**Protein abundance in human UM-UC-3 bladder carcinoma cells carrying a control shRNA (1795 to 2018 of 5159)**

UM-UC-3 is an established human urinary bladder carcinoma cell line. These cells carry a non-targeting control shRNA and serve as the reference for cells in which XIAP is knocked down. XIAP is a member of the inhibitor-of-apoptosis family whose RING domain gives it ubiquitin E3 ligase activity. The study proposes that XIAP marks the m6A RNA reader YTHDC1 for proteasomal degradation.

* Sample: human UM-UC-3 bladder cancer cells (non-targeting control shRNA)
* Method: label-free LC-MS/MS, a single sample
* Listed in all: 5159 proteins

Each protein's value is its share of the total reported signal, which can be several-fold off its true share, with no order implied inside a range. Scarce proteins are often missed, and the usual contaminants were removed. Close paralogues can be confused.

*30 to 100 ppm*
* AAAS
* AAGAB
* ABCC4
* ABHD14B
* ADI1
* AGPS
* ALDH16A1
* ANAPC7
* ANP32E
* APEH
* ARFGAP2
* ARFIP1
* ARGLU1
* ARID1A
* ARID1B
* ARID2
* ARL3
* ARMC1
* ATG16L1
* ATG3
* ATP5MK
* ATP6V1E1
* BCAT2
* BPNT1
* BRD4
* CAMK2D
* CCNB1
* CDC16
* CEP170
* CHMP4B
* CIRBP
* CLPB
* CLPTM1L
* COX6A1
* COX6B1
* CPSF1
* CRKL
* CSTF3
* CUL5
* CWC15
* CWF19L1
* DCAF13
* DCTN3
* DCUN1D5
* DDX31
* DENR
* DFFA
* DIP2B
* DNAJC11
* DNAJC3
* DPP9
* DRG1
* DTD1
* ELP2
* EMC2
* ENAH
* ENY2
* EPS15
* ESF1
* EXOC4
* EXOSC2
* EXOSC4
* EXOSC7
* FAM120A
* FAM3C
* FAM98A
* FHL1
* FKBP5
* FMR1
* FNTA
* FRG1
* FTH1
* FXR2
* GGH
* GIPC1
* GOPC
* GPATCH8
* GRB2
* GTF2B
* GTF3C5
* H2AX
* HADH
* HAUS7
* HCCS
* HDHD5
* HELLS
* HMOX2
* HPF1
* HSD17B11
* HTATIP2
* IL13RA2
* ILKAP
* IMPA1
* INTS3
* IPO8
* IRGQ
* ISOC1
* ITGB5
* ITPR3
* KIF21A
* KIF23
* LARP4B
* LIG3
* LNPEP
* LRCH3
* LSG1
* LSS
* LZIC
* MAP2K4
* MAPK8
* MARCKS
* MBNL1
* MED1
* MED4
* MLH1
* MPHOSPH10
* MPP1
* MRPL19
* MRPL22
* MRPL39
* MRPS31
* MYCBP
* MYH6
* MYO1E
* NAPG
* NCOA5
* NDRG1
* NDUFAF3
* NDUFS1
* NEMF
* NFU1
* NLE1
* NMT1
* NOSIP
* NSA2
* OSBPL9
* OVCA2
* PCBP3
* PCID2
* PCM1
* PCNP
* PDCL3
* PDLIM7
* PIH1D1
* PITHD1
* PLOD1
* PNO1
* POLA2
* POLR1B
* PPP1CB
* PPP2R1B
* PPP2R5D
* PRMT3
* PRPF3
* PSMF1
* PTBP2
* PTPN23
* PWP2
* PXN
* QSOX2
* RABEP1
* RABGGTB
* RBBP5
* RBM15
* RIOK1
* RLIG1
* RMDN1
* RNF114
* RPRD1B
* RRP1B
* RSU1
* S100A16
* SAAL1
* SACS
* SAR1B
* SCAF11
* SCARB2
* SEH1L
* SEPTIN10
* SH3PXD2B
* SKIC8
* SLC25A22
* SLC2A1
* SMARCD1
* SNX12
* SPATS2L
* SPR
* SPRYD4
* SRPK2
* STK24
* SURF6
* SYNPO
* TACC3
* TBC1D15
* TFB2M
* TMEM109
* TMEM126A
* TNKS1BP1
* TOMM5
* TOR1AIP1
* TRAPPC3
* TRMT1
* TRMT61A
* TRNT1
* TRRAP
* TTC4
* UBE2A
* UBE4A
* UBQLN2
* UCHL5
* UCK2
* UGDH
* UQCRB
* USP9X
* VAPB
* VPS25
* WBP2
* WDR26
* WTAP
* YLPM1
* ZEB1
* ZFPL1
* ZNF638
* ZNF644